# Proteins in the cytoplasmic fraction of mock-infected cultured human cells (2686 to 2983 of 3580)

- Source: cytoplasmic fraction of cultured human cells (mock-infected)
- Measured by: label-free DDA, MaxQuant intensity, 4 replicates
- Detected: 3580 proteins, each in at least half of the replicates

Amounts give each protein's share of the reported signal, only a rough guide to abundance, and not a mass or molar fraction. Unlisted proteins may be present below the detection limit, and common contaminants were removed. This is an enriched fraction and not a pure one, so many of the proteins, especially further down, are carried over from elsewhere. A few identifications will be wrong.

rank	symbol	accession	amount (ppm)	seen in	known location
2686	DDX41	Q9UJV9	15	4/4	nucleus and cytoplasm
2687	EXOSC4	Q9NPD3	15	4/4	cytoplasm and nucleus
2688	HDHD2	Q9H0R4	15	4/4	
2689	FXN	Q16595	14	4/4	mitochondrion and cytoplasm
2690	GOLIM4	O00461	14	4/4	Golgi and endosome membrane
2691	TYSND1	Q2T9J0	14	4/4	peroxisome
2692	GNAI2	P04899	14	4/4	cytoplasm and cytoskeleton
2693	CYB5R1	Q9UHQ9	14	4/4	membrane
2694	BOD1L1	Q8NFC6	14	4/4	chromosome
2695	LNPEP	Q9UIQ6	14	4/4	cell membrane and secreted
2696	GOPC	Q9HD26	14	4/4	cytoplasm and Golgi
2697	PDXK	O00764	14	4/4	cytoplasm and cytosol
2698	ACBD5	Q5T8D3	14	4/4	peroxisome
2699	STRN	O43815	14	4/4	cytoplasm and membrane
2700	GNL1	P36915	14	4/4	
2701	COL6A1	P12109	14	4/4	secreted and extracellular space
2702	RAB5B	P61020	14	4/4	cell membrane and early endosome membrane
2703	VPS45	Q9NRW7	14	4/4	Golgi and endosome membrane
2704	TMTC3	Q6ZXV5	14	4/4	membrane and endoplasmic reticulum
2705	COA4	Q9NYJ1	14	4/4	mitochondrion
2706	UBE2G1	P62253	14	3/4	
2707	PPCS	Q9HAB8	14	4/4	
2708	SSNA1	O43805	14	3/4	nucleus and cytoplasm
2709	GDPD1	Q8N9F7	14	4/4	cytoplasm and membrane
2710	RBM33	Q96EV2	14	4/4	nucleus and cytoplasm
2711	ITPR3	Q14573	14	4/4	endoplasmic reticulum and cytoplasmic vesicle
2712	NUP188	Q5SRE5	14	4/4	nucleus and nuclear pore complex
2713	HMCES	Q96FZ2	14	4/4	chromosome
2714	MEA1	Q16626	14	4/4	
2715	ADAR	P55265	14	4/4	cytoplasm and nucleus
2716	CDK5	Q00535	14	4/4	cytoplasm and nucleus
2717	PDE6D	O43924	14	4/4	cytoplasm and cytosol
2718	MFF	Q9GZY8	14	4/4	mitochondrion and peroxisome
2719	NDUFB8	O95169	14	4/4	mitochondrion
2720	F11R	Q9Y624	14	4/4	cell junction and tight junction
2721	DHRS7B	Q6IAN0	14	4/4	endoplasmic reticulum
2722	RABAC1	Q9UI14	14	4/4	cell membrane and cytoplasm
2723	MTA3	Q9BTC8	14	4/4	nucleus and cytoplasm
2724	TARBP2	Q15633	14	4/4	cytoplasm and perinuclear region
2725	PRKCA	P17252	14	4/4	cytoplasm and cell membrane
2726	PPP4C	P60510	14	4/4	cytoplasm and nucleus
2727	MARK2	Q7KZI7	14	3/4	cell membrane and cytoplasm
2728	SEPTIN6	Q14141	14	4/4	cytoplasm and cytoskeleton
2729	LSG1	Q9H089	14	4/4	cytoplasm and endoplasmic reticulum
2730	AUP1	Q9Y679	14	4/4	endoplasmic reticulum and lipid droplet
2731	TIMM29	Q9BSF4	14	4/4	mitochondrion
2732	STXBP1	P61764	14	3/4	cytoplasm and cytosol
2733	SNAPIN	O95295	14	4/4	membrane and cytoplasm
2734	RIF1	Q5UIP0	14	4/4	nucleus and chromosome
2735	POGLUT3	Q7Z4H8	14	4/4	endoplasmic reticulum
2736	PPWD1	Q96BP3	14	4/4	nucleus
2737	QDPR	P09417	14	4/4	
2738	YES1	P07947	14	4/4	cell membrane and cytoplasm
2739	NDUFB1	O75438	14	4/4	mitochondrion
2740	CPSF2	Q9P2I0	14	4/4	nucleus
2741	UTRN	P46939	14	4/4	postsynaptic cell membrane and cytoplasm
2742	NIT1	Q86X76	14	4/4	mitochondrion and cytoplasm
2743	USP16	Q9Y5T5	14	4/4	nucleus and cytoplasm
2744	ERGIC2	Q96RQ1	13	4/4	endoplasmic reticulum and Golgi
2745	CCDC86	Q9H6F5	13	4/4	nucleus and chromosome
2746	H2BC21/H2BC3/H2BC17/…	Q16778	13	3/4	nucleus and chromosome
2747	CNPY3	Q9BT09	13	4/4	endoplasmic reticulum
2748	DCTN3	O75935	13	4/4	cytoplasm and cytoskeleton
2749	KCTD15	Q96SI1	13	4/4	nucleus
2750	MYO1D	O94832	13	4/4	cytoplasm and perikaryon
2751	ARFIP2	P53365	13	4/4	Golgi
2752	POLE	Q07864	13	4/4	nucleus
2753	ACADVL	P49748	13	3/4	mitochondrion
2754	GPSM1	Q86YR5	13	4/4	cytoplasm and cytosol
2755	BCS1L	Q9Y276	13	4/4	mitochondrion
2756	ELOA	Q14241	13	4/4	nucleus
2757	MTX2	O75431	13	4/4	mitochondrion
2758	UTP25	Q68CQ4	13	4/4	nucleus and nucleolus
2759	NOL9	Q5SY16	13	4/4	nucleus and nucleolus
2760	PDLIM7	Q9NR12	13	4/4	cytoplasm and cytoskeleton
2761	TEX264	Q9Y6I9	13	4/4	endoplasmic reticulum and cytoplasmic vesicle
2762	LMNB2	Q03252	13	4/4	nucleus
2763	VAC14	Q08AM6	13	4/4	endosome membrane and microsome membrane
2764	RNF2	Q99496	13	4/4	nucleus and cytoplasm
2765	LYPLAL1	Q5VWZ2	13	4/4	cytoplasm and cytosol
2766	SART1	O43290	13	4/4	nucleus
2767	MRPL50	Q8N5N7	13	4/4	mitochondrion
2768	TUBB4A	P04350	13	4/4	cytoplasm and cytoskeleton
2769	TLK2	Q86UE8	13	3/4	nucleus and nucleoplasm
2770	MRPL52	Q86TS9	13	4/4	mitochondrion
2771	ZWINT	O95229	13	4/4	nucleus and chromosome
2772	UAP1L1	Q3KQV9	13	4/4	
2773	SRPK2	P78362	13	4/4	cytoplasm and nucleus
2774	ARAF	P10398	13	4/4	
2775	ROMO1	P60602	13	4/4	mitochondrion
2776	ERAL1	O75616	13	4/4	mitochondrion
2777	UBE4A	Q14139	13	3/4	cytoplasm
2778	THOC3	Q96J01	13	4/4	nucleus
2779	SHOC2	Q9UQ13	13	4/4	cytoplasm and nucleus
2780	HEATR3	Q7Z4Q2	13	4/4	
2781	CST3	P01034	13	4/4	secreted
2782	SCRN3	Q0VDG4	13	4/4	
2783	CTPS2	Q9NRF8	13	4/4	
2784	TERF1	P54274	13	4/4	nucleus and cytoplasm
2785	ALCAM	Q13740	13	4/4	cell membrane and cell projection
2786	CDK7	P50613	13	4/4	nucleus and cytoplasm
2787	GABPA	Q06546	13	4/4	nucleus
2788	ISCA1	Q9BUE6	12	4/4	mitochondrion
2789	MGME1	Q9BQP7	12	4/4	mitochondrion
2790	GATC	O43716	12	4/4	mitochondrion
2791	EXOC1	Q9NV70	12	4/4	midbody and midbody ring
2792	RAD21	O60216	12	4/4	nucleus and chromosome
2793	CEP43	O95684	12	4/4	cytoplasm and cytoskeleton
2794	MARK3	P27448	12	4/4	cell membrane and cell projection
2795	MSH3	P20585	12	4/4	
2796	EFL1	Q7Z2Z2	12	4/4	
2797	ATG7	O95352	12	3/4	cytoplasm and preautophagosomal structure
2798	GNL3L	Q9NVN8	12	4/4	nucleus and nucleolus
2799	ROCK1	Q13464	12	4/4	cytoplasm and cytoskeleton
2800	ASCC2	Q9H1I8	12	4/4	nucleus
2801	LPCAT1	Q8NF37	12	4/4	endoplasmic reticulum and Golgi
2802	NME4	O00746	12	4/4	mitochondrion
2803	ANAPC1	Q9H1A4	12	4/4	
2804	DOHH	Q9BU89	12	4/4	
2805	USP22/USP27X	Q9UPT9	12	4/4	nucleus and cytoplasm
2806	SLC30A7	Q8NEW0	12	3/4	Golgi and cytoplasmic vesicle
2807	PCID2	Q5JVF3	12	3/4	cytoplasm and nucleus
2808	POLR2G	P62487	12	4/4	nucleus
2809	PRKCD	Q05655	12	4/4	cytoplasm and perinuclear region
2810	POU2F1/POU2F2/POU2F3	P14859	12	4/4	nucleus
2811	STAU2	Q9NUL3	12	4/4	cytoplasm and nucleus
2812	GNL2	Q13823	12	4/4	nucleus and nucleolus
2813	ZNHIT6	Q9NWK9	12	3/4	
2814	GUSB	P08236	12	4/4	lysosome
2815	POGLUT2	Q6UW63	12	4/4	endoplasmic reticulum
2816	MICU1	Q9BPX6	12	4/4	mitochondrion
2817	USP3	Q9Y6I4	12	4/4	nucleus and cytoplasm
2818	NT5C3A	Q9H0P0	12	4/4	cytoplasm and endoplasmic reticulum
2819	TOP2B	Q02880	12	4/4	nucleus and nucleolus
2820	CHEK2	O96017	12	4/4	nucleus and pml body
2821	DPP9	Q86TI2	12	4/4	cytoplasm and cytosol
2822	CHAMP1	Q96JM3	12	4/4	nucleus and chromosome
2823	HMBS	P08397	12	4/4	cytoplasm and cytosol
2824	SP1	P08047	12	4/4	nucleus and cytoplasm
2825	SLC7A5/SLC7A7	Q01650	12	4/4	apical cell membrane and cell membrane
2826	NFATC2IP	Q8NCF5	12	4/4	nucleus and cytoplasm
2827	XRCC4	Q13426	12	4/4	nucleus and chromosome
2828	RAB13	P51153	12	4/4	cell membrane and cytoplasmic vesicle membrane
2829	CLTB	P09497	12	3/4	cytoplasmic vesicle membrane and membrane
2830	TMEM70	Q9BUB7	12	4/4	mitochondrion
2831	KIF21A	Q7Z4S6	12	4/4	cytoplasm and cytoskeleton
2832	ZNG1A/ZNG1B/ZNG1E/…	Q9BRT8	12	4/4	nucleus
2833	HIRIP3	Q9BW71	12	4/4	nucleus
2834	FLYWCH2/FLYWCH1	Q96CP2	12	4/4	
2835	CPSF1	Q10570	12	4/4	nucleus and nucleoplasm
2836	GUK1	Q16774	12	4/4	photoreceptor inner segment and cytoplasm
2837	GPATCH4	Q5T3I0	12	4/4	
2838	AACS	Q86V21	12	4/4	cytoplasm and cytosol
2839	EIF1AD	Q8N9N8	12	4/4	nucleus
2840	WTAP	Q15007	12	4/4	nucleus and nucleoplasm
2841	YAP1	P46937	12	4/4	cytoplasm and nucleus
2842	HSP90AB4P	Q58FF6	12	3/4	cytoplasm
2843	ASH2L	Q9UBL3	12	3/4	nucleus
2844	TUBB3	Q13509	12	4/4	cytoplasm and cytoskeleton
2845	ABHD12	Q8N2K0	12	3/4	endoplasmic reticulum
2846	MRPL42	Q9Y6G3	12	4/4	mitochondrion
2847	ENPP1	P22413	12	4/4	cell membrane and basolateral cell membrane
2848	SUGP1	Q8IWZ8	12	4/4	nucleus
2849	IWS1	Q96ST2	12	4/4	nucleus
2850	DDX24	Q9GZR7	12	4/4	cytoplasm and nucleus
2851	PPIL3	Q9H2H8	12	4/4	
2852	ZNF326	Q5BKZ1	12	4/4	nucleus
2853	ZBTB8OS	Q8IWT0	12	4/4	
2854	RAB12	Q6IQ22	12	4/4	recycling endosome membrane and lysosome
2855	TIPIN	Q9BVW5	11	4/4	cytoplasm and nucleus
2856	CCZ1/CCZ1B	P86791	11	4/4	lysosome
2857	DDX56	Q9NY93	11	4/4	nucleus and nucleolus
2858	ERLIN1	O75477	11	4/4	endoplasmic reticulum
2859	SMAD2/SMAD3/SMAD9	Q15796	11	4/4	cytoplasm and nucleus
2860	PWWP2A	Q96N64	11	3/4	nucleus
2861	DERL1	Q9BUN8	11	4/4	endoplasmic reticulum
2862	POLR3A	O14802	11	4/4	nucleus and cytoplasm
2863	SETDB1	Q15047	11	4/4	nucleus and cytoplasm
2864	TMEM214	Q6NUQ4	11	3/4	endoplasmic reticulum
2865	MAP3K7	O43318	11	4/4	cytoplasm and cell membrane
2866	DDX50	Q9BQ39	11	4/4	nucleus and nucleolus
2867	WASH6P/WASH3P/WASH2P/…	Q9NQA3	11	4/4	early endosome membrane and recycling endosome membrane
2868	SRSF10	O75494	11	4/4	nucleus and cytoplasm
2869	CLASP1	Q7Z460	11	4/4	cytoplasm and cytoskeleton
2870	TACC1	O75410	11	4/4	cytoplasm and nucleus
2871	SYNGR2	O43760	11	2/4	cytoplasmic vesicle membrane and cytoplasmic vesicle
2872	BPTF	Q12830	11	4/4	cytoplasm and nucleus
2873	KATNB1	Q9BVA0	11	4/4	cytoplasm and cytoskeleton
2874	CDC45	O75419	11	4/4	nucleus and chromosome
2875	ELMO2	Q96JJ3	11	3/4	cytoplasm and cytosol
2876	PPIL2	Q13356	11	4/4	nucleus
2877	AKAP8	O43823	11	4/4	nucleus and nucleolus
2878	ACBD7	Q8N6N7	11	4/4	
2879	CSTF2T	Q9H0L4	11	4/4	nucleus
2880	MRPL14	Q6P1L8	11	4/4	mitochondrion
2881	RPRD2	Q5VT52	11	4/4	
2882	CCDC97	Q96F63	11	4/4	nucleus
2883	PDCD2	Q16342	11	4/4	nucleus
2884	NOTCH2	Q04721	11	4/4	cell membrane and nucleus
2885	CA8	P35219	11	3/4	
2886	AMPD2	Q01433	11	4/4	
2887	CETN3	O15182	11	4/4	cytoplasm and cytoskeleton
2888	ZFYVE16	Q7Z3T8	11	4/4	cytoplasm and early endosome membrane
2889	RRAGC/RRAGD	Q9HB90	11	4/4	cytoplasm and nucleus
2890	ATF7IP	Q6VMQ6	11	4/4	nucleus
2891	LEO1	Q8WVC0	11	4/4	nucleus
2892	KNTC1	P50748	11	4/4	cytoplasm and nucleus
2893	SAFB2	Q14151	11	3/4	cytoplasm and nucleus
2894	NHP2	Q9NX24	11	4/4	nucleus and nucleolus
2895	YTHDF1	Q9BYJ9	11	4/4	cytoplasm and p-body
2896	ARG2	P78540	11	4/4	mitochondrion
2897	ETFDH	Q16134	11	4/4	mitochondrion
2898	ACSL1	P33121	11	3/4	mitochondrion and peroxisome
2899	DHTKD1	Q96HY7	11	4/4	mitochondrion
2900	PVR	P15151	11	4/4	cell membrane and secreted
2901	BACC1	Q8IXM2	11	4/4	nucleus
2902	ATP6AP2	O75787	11	4/4	endoplasmic reticulum and lysosome
2903	SFSWAP	Q12872	11	4/4	nucleus
2904	PSMG4	Q5JS54	10	3/4	
2905	TPMT	P51580	10	3/4	cytoplasm
2906	MOSPD2	Q8NHP6	10	4/4	endoplasmic reticulum
2907	SNTB2	Q13425	10	4/4	membrane and cytoplasmic vesicle
2908	PLXNB2	O15031	10	4/4	cell membrane
2909	PEX5	P50542	10	4/4	cytoplasm and cytosol
2910	XIAP	P98170	10	4/4	cytoplasm and nucleus
2911	TIMMDC1	Q9NPL8	10	4/4	mitochondrion
2912	LANCL2	Q9NS86	10	3/4	nucleus and cytoplasm
2913	ANXA4	P09525	10	4/4	zymogen granule membrane
2914	NUDT9	Q9BW91	10	4/4	mitochondrion
2915	MYO1C	O00159	10	4/4	cytoplasm and nucleus
2916	COIL	P38432	10	4/4	nucleus and cajal body
2917	LMBRD1	Q9NUN5	10	4/4	endoplasmic reticulum and lysosome
2918	MAD2L1	Q13257	10	4/4	nucleus and chromosome
2919	MTCH1	Q9NZJ7	10	3/4	mitochondrion
2920	FAM107B	Q9H098	10	4/4	
2921	MCCC1	Q96RQ3	10	3/4	mitochondrion
2922	OXR1	Q8N573	10	4/4	mitochondrion
2923	TMEM11	P17152	10	4/4	mitochondrion
2924	TNKS1BP1	Q9C0C2	10	4/4	nucleus and cytoplasm
2925	SLC27A2	O14975	10	4/4	endoplasmic reticulum and peroxisome
2926	HARS2	P49590	10	4/4	mitochondrion
2927	MTMR1	Q13613	10	4/4	cell membrane and cytoplasm
2928	PPIC	P45877	10	4/4	cytoplasm
2929	POLR2D	O15514	10	4/4	nucleus
2930	TMUB1	Q9BVT8	10	3/4	membrane and postsynaptic cell membrane
2931	DCAKD	Q8WVC6	10	4/4	
2932	PRRC2B	Q5JSZ5	10	4/4	
2933	GLRX	P35754	10	4/4	cytoplasm
2934	NIFK	Q9BYG3	10	4/4	nucleus and nucleolus
2935	NFYA	P23511	10	4/4	nucleus
2936	LYAR	Q9NX58	10	4/4	nucleus and nucleolus
2937	NOC2L	Q9Y3T9	10	4/4	nucleus and nucleoplasm
2938	DSG2	Q14126	10	4/4	cell membrane and cell junction
2939	ERC1	Q8IUD2	9.9	4/4	cytoplasm and cytoskeleton
2940	ASRGL1	Q7L266	9.9	4/4	cytoplasm
2941	SARM1	Q6SZW1	9.9	4/4	cytoplasm and cell projection
2942	CCDC134	Q9H6E4	9.9	3/4	endoplasmic reticulum and secreted
2943	DPH5	Q9H2P9	9.9	3/4	
2944	OTULIN	Q96BN8	9.9	4/4	cytoplasm
2945	SIRT1	Q96EB6	9.9	3/4	nucleus and pml body
2946	BOP1	Q14137	9.8	3/4	nucleus and nucleolus
2947	SNF8	Q96H20	9.8	3/4	cytoplasm and endosome membrane
2948	FIBP	O43427	9.8	4/4	nucleus and endomembrane system
2949	CENPH	Q9H3R5	9.8	4/4	nucleus and chromosome
2950	ZWILCH	Q9H900	9.7	3/4	chromosome and centromere
2951	FASTKD5	Q7L8L6	9.7	4/4	mitochondrion
2952	ARL2BP	Q9Y2Y0	9.7	3/4	cytoplasm and mitochondrion
2953	ZNF629	Q9UEG4	9.7	3/4	nucleus
2954	QRSL1	Q9H0R6	9.7	4/4	mitochondrion
2955	SMAP2	Q8WU79	9.7	4/4	cytoplasm
2956	NRBP1	Q9UHY1	9.6	4/4	cytoplasm and cell cortex
2957	MGST3	O14880	9.6	3/4	mitochondrion
2958	GPALPP1	Q8IXQ4	9.6	4/4	
2959	EP300	Q09472	9.6	4/4	cytoplasm and nucleus
2960	WDR89	Q96FK6	9.6	4/4	
2961	TMEM65	Q6PI78	9.6	3/4	cell membrane and mitochondrion
2962	PACSIN3	Q9UKS6	9.5	4/4	cytoplasm and cell membrane
2963	PPP2R5A	Q15172	9.5	3/4	cytoplasm and nucleus
2964	ZNF330	Q9Y3S2	9.5	4/4	nucleus and nucleolus
2965	NUP98	P52948	9.5	4/4	nucleus and nuclear pore complex
2966	RPP25L	Q8N5L8	9.5	4/4	nucleus
2967	EPHA2	P29317	9.5	3/4	cell membrane and cell projection
2968	MPG	P29372	9.5	4/4	cytoplasm and mitochondrion
2969	MTRR	Q9UBK8	9.5	4/4	cytoplasm
2970	SGPL1	O95470	9.5	4/4	endoplasmic reticulum
2971	CHMP7	Q8WUX9	9.5	4/4	cytoplasm and nucleus
2972	NEK7/NEK6	Q8TDX7	9.5	4/4	nucleus and cytoplasm
2973	CHAC2	Q8WUX2	9.4	4/4	cytoplasm and cytosol
2974	GNPAT	O15228	9.4	4/4	peroxisome
2975	GMNN	O75496	9.4	4/4	cytoplasm and nucleus
2976	SATB1	Q01826	9.4	4/4	nucleus and pml body
2977	PPP1R14C	Q8TAE6	9.4	4/4	cytoplasm and membrane
2978	SMG8	Q8ND04	9.3	4/4	
2979	NDC80	O14777	9.3	4/4	nucleus and chromosome
2980	ATP13A1	Q9HD20	9.3	4/4	endoplasmic reticulum
2981	KIF14	Q15058	9.3	3/4	nucleus and cytoplasm
2982	EBNA1BP2	Q99848	9.3	4/4	nucleus and nucleolus
2983	DLGAP5	Q15398	9.3	3/4	nucleus and cytoplasm